# Taldo1 – Transaldolase in Mus musculus [Q93092] (entries 1 to 289 of 578)

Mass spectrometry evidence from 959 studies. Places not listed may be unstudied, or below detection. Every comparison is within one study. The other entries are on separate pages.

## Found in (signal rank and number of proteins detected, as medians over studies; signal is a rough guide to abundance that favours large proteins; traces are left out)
- cultured microglia | rank 34 of 7000 (1 study)
- MutuDC cells | rank 38 of 6400 (1 study)
- splenic red pulp macrophages | rank 40 of 6400 (1 study)
- blood basophils | rank 33 of 3700 (1 study)
- preosteoclasts | rank 47 of 5600 (1 study)
- liver sinusoidal endothelial cells | rank 56 of 6500 (1 study)
- splenic marginal zone B cells | rank 52 of 4900 (1 study)
- spinal cord macrophages | rank 69 of 8400 (1 study)
- marginal zone B cells | rank 53 of 4900 (1 study)
- bone marrow inflammatory monocytes | rank 66 of 6700 (1 study)
- bone marrow-derived dendritic cells (Mus musculus with Murine coronavirus) | rank 41 of 2600 (1 study)
- lung neutrophils | rank 52 of 4000 (2 studies, 45 to 59)
- spleen B cells | rank 64 of 5900 (2 studies, 58 to 69)
- peritoneal macrophages | rank 70 of 6800 (1 study)
- submandibular gland | rank 53 of 3900 (1 study)
- RAW264.7 cells (Mus musculus with Streptococcus suis) | rank 48 of 2800 (1 study)
- J774A.1 cells | rank 70 of 5900 (1 study)
- alveolar macrophages | rank 60 of 4000 (1 study)
- bone marrow monocytes | rank 64 of 4100 (1 study)
- AML cells | rank 76 of 5600 (1 study)
- microglia | rank 78 of 5600 (10 studies, middle half 60 to 88)
- peritoneal exudate cells | rank 72 of 4700 (1 study)
- E0771 cells | rank 81 of 6000 (1 study)
- leukemia stem cells | rank 84 of 6100 (2 studies, 31 to 140)
- spleen | rank 84 of 6100 (13 studies, middle half 62 to 130)
- blood myeloid cells | rank 84 of 6000 (1 study)
- spermatocytes | rank 94 of 7000 (1 study)
- GT1-7 cells | rank 71 of 3700 (1 study)
- adipose tissue | rank 95 of 6500 (1 study)
- cortical GFP-negative cells | rank 74 of 3900 (2 studies, 62 to 87)
- immortalized macrophages | rank 74 of 3400 (2 studies, 44 to 100)
- bEnd.3 cells | rank 93 of 5300 (2 studies, 57 to 130)
- colon crypt stem cells | rank 51 of 1600 (1 study)
- bone marrow-derived dendritic cells | rank 68 of 2900 (2 studies, 45 to 92)
- B cells | rank 100 of 6000 (3 studies, 45 to 280)
- monocytic MDSCs | rank 59 of 1900 (1 study)
- N9 microglia | rank 110 of 6300 (1 study)
- cone photoreceptors | rank 47 of 1100 (1 study)
- large intestine | rank 120 of 7300 (1 study)
- peripheral nerve | rank 80 of 2900 (1 study)
- bone marrow | rank 77 of 2600 (5 studies, 72 to 130)
- peritoneal mast cells | rank 100 of 4700 (1 study)
- bone marrow neutrophils | rank 92 of 3700 (4 studies, 45 to 220)
- CD4+ T cells | rank 120 of 6100 (9 studies, middle half 94 to 210)
- rod photoreceptors | rank 50 of 1100 (1 study)
- proximal colon | rank 120 of 5900 (1 study)
- BMA3.1A7 cells | rank 120 of 5500 (1 study)
- gonadal adipose tissue | rank 130 of 6400 (1 study)
- cortical cultures (Mus musculus with Human alphaherpesvirus 1) | rank 110 of 4100 (1 study)
- bone marrow-derived macrophages (Mus musculus with Mycobacterium avium) | rank 77 of 2100 (1 study)
- bone marrow-derived macrophages | rank 100 of 3600 (13 studies, middle half 80 to 150)
- sublingual gland | rank 100 of 3900 (1 study)
- neocortex | rank 120 of 5100 (1 study)
- osteoclasts | rank 100 of 3400 (1 study)
- Hoxb8-derived neutrophils | rank 110 of 3900 (1 study)
- Hoxb8-derived macrophages | rank 120 of 4300 (1 study)
- inhibitory forebrain neurons | rank 110 of 3800 (1 study)
- cardiac endothelial cells | rank 84 of 2100 (1 study)
- subcutaneous white adipose tissue | rank 140 of 6100 (3 studies, 140 to 190)
- NSC-34 cells | rank 150 of 6300 (1 study)
- glomeruli | rank 190 of 9700 (1 study)
- Y1 cells | rank 110 of 3400 (1 study)
- RAW264.7 cells | rank 120 of 3800 (6 studies, 90 to 240)
- distal colon | rank 150 of 6000 (1 study)
- jejunum | rank 130 of 4500 (4 studies, 77 to 180)
- brown adipose tissue | rank 120 of 3800 (12 studies, middle half 77 to 130)
- nucleus pulposus | rank 130 of 4300 (1 study)
- spermatogonia | rank 150 of 5900 (2 studies)
- spleen T cells | rank 110 of 3300 (1 study)
- dentate gyrus granule cell layer | rank 120 of 3700 (1 study)
- MH22a cells | rank 160 of 6300 (1 study)
- macrophages | rank 150 of 5500 (2 studies, 140 to 150)
- NCU10K cells | rank 120 of 3600 (1 study)
- Hoxb8-FL cells | rank 100 of 2600 (1 study)
- gonadal white adipocytes | rank 180 of 7600 (1 study)
- glomerular endothelial cells | rank 130 of 4000 (1 study)
- epididymal white adipose tissue | rank 140 of 4800 (5 studies, 75 to 290)
- IMG microglial cells | rank 190 of 7700 (2 studies, 150 to 220)
- colonic mucus | rank 83 of 1500 (1 study)
- forearm bone | rank 170 of 6400 (1 study)
- T cells | rank 150 of 5100 (4 studies, 85 to 280)
- subcutaneous adipose tissue | rank 170 of 6200 (2 studies, 100 to 250)
- Paneth cells (Mus musculus with Salmonella enterica) | rank 150 of 4600 (1 study)
- intestinal organoids | rank 150 of 4600 (3 studies, 110 to 150)
- bone marrow pro/pre-B cells | rank 140 of 4200 (1 study)
- colon secretory progenitor cells | rank 76 of 1100 (1 study)
- seminal vesicle | rank 54 of 560 (1 study)
- preMegE bone marrow progenitors | rank 150 of 4200 (1 study)
- intestine | rank 180 of 6000 (4 studies, 33 to 350)
- spinal cord stem cell cultures | rank 160 of 4900 (1 study)
- preCFU-E bone marrow progenitors | rank 160 of 4400 (1 study)
- Paneth cells | rank 160 of 4600 (1 study)
- immortalized bone marrow-derived macrophages | rank 160 of 4400 (5 studies, 120 to 220)
- Th2 cells | rank 200 of 7200 (2 studies, 180 to 230)
- pancreatic cancer organoids | rank 170 of 5100 (1 study)
- lung fibroblasts | rank 200 of 7100 (1 study)
- activated splenocytes | rank 170 of 5000 (1 study)
- kidney (Mus musculus with Mouse kidney parvovirus) | rank 110 of 2100 (1 study)
- dorsal root ganglion | rank 220 of 7900 (3 studies, 200 to 380)
- alveolar type 2 cells | rank 150 of 3700 (1 study)
- neural retina | rank 200 of 6200 (2 studies, 51 to 340)
- retina | rank 140 of 3000 (16 studies, middle half 97 to 180)
- pelvis | rank 200 of 6100 (1 study)
- NIH-3T3 cells | rank 160 of 4100 (10 studies, middle half 130 to 200)
- pluripotent stem cells | rank 210 of 7000 (1 study)
- podocytes | rank 190 of 5500 (2 studies, 180 to 200)
- BV-2 cells | rank 200 of 6000 (5 studies, 120 to 400)
- colon (Mus musculus with Citrobacter rodentium) | rank 180 of 4700 (1 study)
- natural killer cells | rank 180 of 4600 (1 study)
- colon tuft cells | rank 76 of 830 (1 study)
- visceral adipose tissue | rank 210 of 6300 (2 studies, 120 to 300)
- thymus | rank 240 of 7800 (3 studies, 57 to 240)
- dorsal root ganglion macrophages | rank 120 of 1900 (1 study)
- naive CD8+ T cells | rank 190 of 4700 (2 studies, 73 to 300)
- brain endothelial cells | rank 170 of 3700 (6 studies, 65 to 340)
- calvaria | rank 190 of 4600 (1 study)
- kidney abscess (Mus musculus with Staphylococcus aureus) | rank 130 of 2100 (1 study)
- ovary | rank 230 of 6900 (2 studies, 130 to 330)
- cecum | rank 180 of 4200 (1 study)
- prostate | rank 160 of 3100 (2 studies, 140 to 170)
- ileum | rank 110 of 1600 (3 studies, 100 to 130)
- cortical thymic epithelial cells | rank 150 of 2900 (1 study)
- intestinal dendritic cells | rank 68 of 580 (1 study)
- stomach | rank 250 of 7700 (3 studies, 230 to 340)
- colon absorptive progenitor cells | rank 120 of 1600 (1 study)
- ML-1 cells | rank 240 of 7000 (1 study)
- mast cells | rank 240 of 6600 (1 study)
- cortico-hippocampal neurons | rank 180 of 3800 (1 study)
- hematopoietic progenitor cells | rank 240 of 6600 (1 study)
- cultured hippocampal neurons | rank 200 of 4400 (1 study)
- small intestine epithelium | rank 200 of 4200 (2 studies, 100 to 290)
- B16 cells | rank 230 of 5600 (1 study)
- kidney tubules | rank 240 of 6100 (2 studies, 210 to 260)
- lung tumor | rank 220 of 5000 (2 studies, 210 to 230)
- gastruloids | rank 220 of 5000 (1 study)
- AML12 cells | rank 200 of 4100 (3 studies, 170 to 300)
- TtT/GF cells | rank 140 of 2000 (1 study)
- pancreatic islets | rank 240 of 5500 (7 studies, 100 to 420)
- small cell lung cancer cells | rank 250 of 5700 (1 study)
- blood progenitor cells | rank 300 of 8300 (1 study)
- LM3 cells | rank 250 of 5800 (1 study)
- colon | rank 190 of 3300 (12 studies, middle half 140 to 220)
- forebrain excitatory neurons | rank 230 of 4700 (1 study)
- abscess interface (Mus musculus with Staphylococcus aureus) | rank 160 of 2200 (1 study)
- sciatic nerve | rank 250 of 5500 (6 studies, 120 to 470)
- type II pneumocytes | rank 140 of 1600 (1 study)
- tenocytes | rank 260 of 6200 (1 study)
- lung | rank 240 of 5000 (22 studies, middle half 210 to 380)
- B16-F10 cells | rank 290 of 7400 (1 study)
- bone marrow myeloid cells | rank 59 of 300 (1 study)
- forebrain | rank 240 of 4700 (2 studies, 110 to 360)
- midbrain | rank 240 of 5100 (1 study)
- Hoxb8 progenitor cells | rank 240 of 4800 (1 study)
- CGR8 cells | rank 270 of 6000 (1 study)
- cortical projection neurons | rank 130 of 1400 (1 study)
- C2C12 cells | rank 280 of 6100 (2 studies, 250 to 310)
- EpH4 cells | rank 150 of 1800 (1 study)
- kidney glomerulus | rank 340 of 8800 (1 study)
- cochlea | rank 130 of 1300 (1 study)
- lens | rank 200 of 3100 (2 studies)
- γδT17 cells | rank 280 of 6100 (1 study)
- embryo head | rank 310 of 7400 (1 study)
- splenic CD4+ T cells | rank 150 of 1700 (1 study)
- activated B cells | rank 320 of 7800 (2 studies, 200 to 450)
- mesangial cells | rank 220 of 3500 (1 study)
- femur | rank 220 of 3700 (2 studies, 190 to 260)
- kidney | rank 260 of 4800 (28 studies, middle half 200 to 320)
- lymph node T cells | rank 310 of 7000 (1 study)
- saliva | rank 190 of 2700 (1 study)
- ileum (Mus musculus with Schistosoma mansoni) | rank 120 of 1100 (1 study)
- astrocytes | rank 310 of 6800 (2 studies, 180 to 430)
- Ba/F3 cells | rank 260 of 4900 (3 studies, 200 to 490)
- posterior presomitic mesoderm | rank 320 of 7400 (1 study)
- small intestine | rank 290 of 6000 (2 studies, 180 to 400)
- liver endothelial cells | rank 240 of 4100 (1 study)
- embryonic stem cells | rank 270 of 5000 (25 studies, middle half 220 to 330)
- pancreatic epithelial cells | rank 280 of 5400 (1 study)
- somites | rank 340 of 7500 (1 study)
- colon enterocytes | rank 150 of 1500 (1 study)
- embryonic cerebral cortex | rank 310 of 6200 (2 studies, 250 to 380)
- anterior presomitic mesoderm | rank 350 of 7500 (1 study)
- KPK cells | rank 240 of 3700 (1 study)
- spinal cord | rank 230 of 3300 (6 studies, 150 to 260)
- ear dermis | rank 180 of 2000 (1 study)
- LLC cells | rank 310 of 5500 (1 study)
- intestinal epithelial cells | rank 360 of 7300 (1 study)
- muscle stem cells | rank 320 of 5900 (2 studies, 230 to 420)
- reprogrammed hepatocytes | rank 260 of 3800 (1 study)
- paw skin | rank 360 of 6900 (2 studies, 320 to 400)
- cortical astrocytes | rank 270 of 3900 (2 studies, 190 to 350)
- pancreas | rank 300 of 4800 (4 studies, 230 to 400)
- cornea (Mus musculus with Homo sapiens) | rank 130 of 830 (1 study)
- brain interstitial fluid | rank 100 of 510 (1 study)
- lens fiber cells | rank 220 of 2300 (1 study)
- Hepa 1-6 cells | rank 360 of 6100 (2 studies, 350 to 370)
- hematopoietic stem cells | rank 180 of 1500 (3 studies, 150 to 250)
- CD8+ T cells | rank 370 of 6500 (15 studies, middle half 270 to 440)
- neuroblastoma tumor | rank 420 of 8200 (2 studies, 380 to 460)
- renal proximal tubule cells | rank 210 of 2000 (1 study)
- mammary tumor cells | rank 240 of 2800 (2 studies, 85 to 400)
- trachea | rank 160 of 1300 (1 study)
- T-cell blasts | rank 300 of 4100 (1 study)
- bone marrow stromal cells | rank 130 of 800 (1 study)
- hippocampal CA pyramidal cell layer | rank 290 of 3800 (1 study)
- back skin dermis | rank 200 of 1900 (1 study)
- brainstem | rank 330 of 5000 (2 studies, 180 to 480)
- skin fibroblasts | rank 350 of 5400 (1 study)
- MEF cells | rank 340 of 5100 (1 study)
- diaphragm | rank 380 of 6100 (1 study)
- ventral tegmental area | rank 270 of 3200 (1 study)
- prefrontal cortex | rank 360 of 5600 (4 studies, 230 to 590)
- colon epithelial cells | rank 330 of 4700 (5 studies, 150 to 540)
- kidney cortex | rank 200 of 1800 (1 study)
- Pfa1 cells | rank 320 of 4100 (1 study)
- kidney medullary cells | rank 330 of 4200 (1 study)
- cancer-associated fibroblasts | rank 380 of 5500 (1 study)
- neural stem cells | rank 310 of 3600 (4 studies, 260 to 340)
- cerebellum | rank 300 of 3500 (12 studies, middle half 240 to 380)
- CT26 cells | rank 240 of 2100 (1 study)
- synovial fluid | rank 230 of 2000 (1 study)
- head | rank 390 of 5800 (1 study)
- striatum | rank 360 of 4700 (11 studies, middle half 330 to 520)
- lineage-negative bone marrow cells | rank 330 of 4000 (1 study)
- tear fluid | rank 190 of 1300 (2 studies, 140 to 230)
- gonadal white adipose tissue | rank 170 of 1000 (1 study)
- granulosa cells | rank 300 of 3200 (1 study)
- pre-B cells | rank 300 of 3000 (2 studies, 110 to 480)
- MIN6 cells | rank 410 of 5600 (2 studies, 340 to 480)
- naive CD4+ T cells | rank 320 of 3500 (4 studies, 95 to 910)
- left atrium | rank 400 of 5300 (2 studies)
- cardiac outflow tract | rank 440 of 6200 (1 study)
- testis | rank 400 of 5200 (9 studies, middle half 380 to 460)
- right atrium | rank 420 of 5500 (2 studies, 400 to 430)
- induced regulatory T cells | rank 340 of 3800 (1 study)
- fetal liver HSPCs | rank 350 of 3800 (1 study)
- pancreatic cancer cells | rank 480 of 7100 (1 study)
- retinal progenitor cells | rank 400 of 4700 (1 study)
- olfactory bulb | rank 350 of 3600 (3 studies, 220 to 550)
- cornea | rank 180 of 1000 (2 studies, 120 to 250)
- thoracic aorta | rank 390 of 4400 (2 studies, 380 to 390)
- iKras PDAC cells | rank 420 of 5100 (1 study)
- aorta | rank 310 of 2800 (6 studies, 280 to 620)
- rectus femoris muscle | rank 310 of 2700 (1 study)
- corpus callosum | rank 430 of 5100 (2 studies, 400 to 460)
- muscle | rank 350 of 3500 (3 studies, 330 to 390)
- liver | rank 400 of 4500 (97 studies, middle half 330 to 540)
- thalamus | rank 430 of 5200 (2 studies, 350 to 510)
- fibroblasts | rank 490 of 6400 (2 studies, 340 to 640)
- LSK hematopoietic stem and progenitor cells | rank 240 of 1500 (1 study)
- bronchoalveolar lavage fluid | rank 200 of 1100 (3 studies, 190 to 210)
- cortical neurons | rank 440 of 4900 (9 studies, middle half 290 to 600)
- blastocyst | rank 410 of 4200 (5 studies, 300 to 590)
- cytotoxic T cells | rank 510 of 6600 (5 studies, 280 to 530)
- MPC3 cells | rank 320 of 2500 (1 study)
- suprachiasmatic nucleus | rank 250 of 1500 (1 study)
- cortical neurons (Mus musculus with West Nile virus) | rank 450 of 4800 (1 study)
- liver-recruited macrophages | rank 440 of 4600 (1 study)
- primary neurons | rank 480 of 5000 (2 studies, 360 to 600)
- CLU177 cells | rank 440 of 4100 (1 study)
- tendon | rank 370 of 3000 (2 studies, 320 to 420)
- hepatocytes | rank 410 of 3600 (6 studies, 250 to 1600)
- calvarial osteoblasts | rank 480 of 4800 (1 study)
- lacrimal gland | rank 260 of 1500 (1 study)
- skin | rank 350 of 2600 (4 studies, 280 to 400)
- spinal cord neural stem cells | rank 510 of 5400 (1 study)
- lung adenocarcinoma cells | rank 520 of 5500 (1 study)
- back skin | rank 420 of 3600 (1 study)
- glomerulus | rank 450 of 4200 (5 studies, 140 to 540)
- cerebral cortex | rank 470 of 4400 (16 studies, middle half 350 to 560)
- right ventricle | rank 500 of 4800 (4 studies, 420 to 670)
- hippocampus | rank 460 of 4100 (47 studies, middle half 330 to 620)
- oocytes and preimplantation embryos | rank 370 of 2600 (1 study)
- frontal cortex | rank 470 of 4200 (3 studies, 440 to 580)
- embryonic fibroblasts | rank 520 of 5000 (25 studies, middle half 380 to 700)
- brain | rank 510 of 4400 (45 studies, middle half 390 to 630)
- left ventricle | rank 520 of 4700 (6 studies, 440 to 730)
- Th17 cells | rank 520 of 4600 (2 studies, 400 to 640)
- colon epithelium (Mus musculus with Citrobacter rodentium) | rank 620 of 6300 (1 study)
- RIL-175 cells | rank 340 of 1900 (1 study)
- myeloid-derived suppressor cells | rank 140 of 340 (1 study)
- reticulocytes | rank 360 of 2000 (1 study)
- soleus muscle | rank 470 of 3500 (8 studies, middle half 370 to 600)
- cortical cultures | rank 420 of 2700 (2 studies, 150 to 690)
- flexor digitorum brevis muscle | rank 340 of 1700 (1 study)
- muscle-tendon junction | rank 480 of 3400 (1 study)
- hypothalamus | rank 520 of 3900 (9 studies, middle half 440 to 570)
- mini-oocytes | rank 650 of 6000 (1 study)
- C2C12 myoblasts | rank 350 of 1700 (1 study)
- primary myoblasts | rank 600 of 5000 (2 studies, 450 to 740)